## Metabolites of fed Caenorhabditis elegans L1 larvae on control RNAi

Whole C. elegans L1 larvae carrying control (empty vector) RNAi were fed bacteria for 4 hours. They were then washed, and polar metabolites were extracted in cold acetonitrile–methanol–water. Extracts were profiled by hydrophilic-interaction liquid chromatography–mass spectrometry in negative ion mode.

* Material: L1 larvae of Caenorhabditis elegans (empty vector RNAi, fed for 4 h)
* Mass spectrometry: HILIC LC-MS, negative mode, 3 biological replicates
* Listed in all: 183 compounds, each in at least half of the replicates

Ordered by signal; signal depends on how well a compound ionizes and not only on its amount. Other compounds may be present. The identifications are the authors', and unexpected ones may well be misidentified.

| Rank | Metabolite |
| --- | --- |
| 1 | Lactic acid |
| 2 | Uric acid |
| 3 | Pyruvic acid |
| 4 | Glutamic acid |
| 5 | Trehalose |
| 6 | Pantothenic acid |
| 7 | 4-Oxoproline |
| 8 | Glutathione |
| 9 | Alanine |
| 10 | Pyroglutamic acid |
| 11 | Aspartic acid |
| 12 | Glutamine |
| 13 | Guanine |
| 14 | Taurine |
| 15 | ATP |
| 16 | Glycerol 3-phosphate |
| 17 | Citric acid |
| 18 | Glucose 6-phosphate |
| 19 | Succinic acid |
| 20 | 2-Hydroxybutyric acid |
| 21 | Fructose 6-phosphate |
| 22 | Xanthine |
| 23 | Arginine |
| 24 | Glucosamine |
| 25 | Aminoadipic acid |
| 26 | Mevalonolactone |
| 27 | Isoleucine |
| 28 | Phenylpyruvic acid |
| 29 | Leucine |
| 30 | Citramalic acid |
| 31 | 2-Hydroxyglutaric acid |
| 32 | ADP |
| 33 | Betaine |
| 34 | Malic acid |
| 35 | Galactose 1-phosphate |
| 36 | Mannose 6-phosphate |
| 37 | Phosphorylcholine |
| 38 | Hexose phosphate |
| 39 | Nicotinic acid |
| 40 | Phenylalanine |
| 41 | Valine |
| 42 | 3-Phenyllactic acid |
| 43 | Uracil |
| 44 | UDP-glucose |
| 45 | 2-Phosphoglyceric acid |
| 46 | 3-Phosphoglyceric acid |
| 47 | UDP-galactose |
| 48 | Serine |
| 49 | Cyclic ADP-ribose |
| 50 | Hypoxanthine |
| 51 | N-Acetylaspartic acid |
| 52 | UDP-N-acetylgalactosamine |
| 53 | UDP-N-acetylglucosamine |
| 54 | Adenine |
| 55 | AMP |
| 56 | dGMP |
| 57 | Tryptophan |
| 58 | N-Acetylalanine |
| 59 | 5-Aminolevulinic acid |
| 60 | Threonine |
| 61 | NAD+ |
| 62 | Allothreonine |
| 63 | Homoserine |
| 64 | Asparagine |
| 65 | Glutathione disulfide |
| 66 | Ascorbic acid |
| 67 | Gluconic acid |
| 68 | GTP |
| 69 | UTP |
| 70 | Sedoheptulose 7-phosphate |
| 71 | GDP |
| 72 | Adenosine 3',5'-diphosphate |
| 73 | 2-Oxoglutaric acid |
| 74 | Uracil-5-carboxylic acid |
| 75 | 2-Oxobutyric acid |
| 76 | Shikimic acid |
| 77 | Phosphoethanolamine |
| 78 | Mevalonic acid |
| 79 | cis-Aconitic acid |
| 80 | Nicotinamide |
| 81 | Tyrosine |
| 82 | UDP |
| 83 | Cystathionine |
| 84 | CDP-choline |
| 85 | N-Acetylmannosamine |
| 86 | N-Acetylgalactosamine |
| 87 | Allantoin |
| 88 | Ribose 5-phosphate |
| 89 | UMP |
| 90 | Phosphoserine |
| 91 | Orotic acid |
| 92 | Glyceraldehyde 3-phosphate |
| 93 | Dihydroxyacetone phosphate |
| 94 | Proline |
| 95 | CTP |
| 96 | cAMP |
| 97 | Phosphoenolpyruvic acid |
| 98 | Tartaric acid |
| 99 | Fructose 1,6-bisphosphate |
| 100 | N-Acetylglutamic acid |
| 101 | Methionine |
| 102 | 5-Aminovaleric acid |
| 103 | Lysine |
| 104 | Thymine |
| 105 | FAD |
| 106 | Cysteinesulfinic acid |
| 107 | Acetyl-CoA |
| 108 | GMP |
| 109 | NADP+ |
| 110 | CDP |
| 111 | Galacturonic acid |
| 112 | Glucuronic acid |
| 113 | N-Formylmethionine |
| 114 | N-Acetylasparagine |
| 115 | Fumaric acid |
| 116 | N-Acetyllysine |
| 117 | Guanosine |
| 118 | Uridine |
| 119 | GDP-mannose |
| 120 | CDP-ethanolamine |
| 121 | Citrulline |
| 122 | Pyridoxine |
| 123 | Methyl galactoside |
| 124 | cGMP |
| 125 | Cytidine |
| 126 | Hexitol |
| 127 | IMP |
| 128 | CAR 2:0 |
| 129 | GDP-fucose |
| 130 | 3-Methylhistidine |
| 131 | Riboflavin |
| 132 | Ornithine |
| 133 | trans-Aconitic acid |
| 134 | gamma-Glutamylcysteine |
| 135 | Cysteic acid |
| 136 | N-Acetylcysteine |
| 137 | Mesoxalic acid |
| 138 | Inosine |
| 139 | CMP 2',3'-cyclic |
| 140 | Indole-3-lactic acid |
| 141 | Deoxyguanosine |
| 142 | Hypotaurine |
| 143 | 4-Guanidinobutanoic acid |
| 144 | N-Carbamoylaspartic acid |
| 145 | CMP |
| 146 | 4-Pyridoxic acid |
| 147 | Deoxycytidine |
| 148 | NADH |
| 149 | AICAR |
| 150 | Creatine |
| 151 | S-Adenosylhomocysteine |
| 152 | Thiamine monophosphate |
| 153 | Glucosamine 6-phosphate |
| 154 | Dimethylarginine |
| 155 | gamma-Glutamylalanine |
| 156 | Dihydroorotic acid |
| 157 | N-Nitrosoproline |
| 158 | Glucuronolactone |
| 159 | 3,4-Dihydroxyphenylglycol |
| 160 | 6-Phosphogluconic acid |
| 161 | Coenzyme A |
| 162 | Ophthalmic acid |
| 163 | Thymidine |
| 164 | N-Acetyltryptophan |
| 165 | Cytosine |
| 166 | 5'-Methylthioadenosine |
| 167 | 3-Methoxytyrosine |
| 168 | dTMP |
| 169 | Quinolinic acid |
| 170 | Kynurenine |
| 171 | 3-Ureidopropionic acid |
| 172 | Adenosine |
| 173 | Normetanephrine |
| 174 | FGAR |
| 175 | 3-Nitrotyrosine |
| 176 | Quinic acid |
| 177 | Glucaric acid |
| 178 | Galactaric acid |
| 179 | DOPA |
| 180 | 5-Methylcytosine |
| 181 | N-Acetylputrescine |
| 182 | Diaminopimelic acid |
| 183 | 5-Hydroxylysine |

Lactic acid, uric acid and pyruvic acid lead the list, followed by glutamate, the storage disaccharide trehalose, pantothenic acid and glutathione. Negative-mode HILIC favours organic acids and phosphorylated compounds.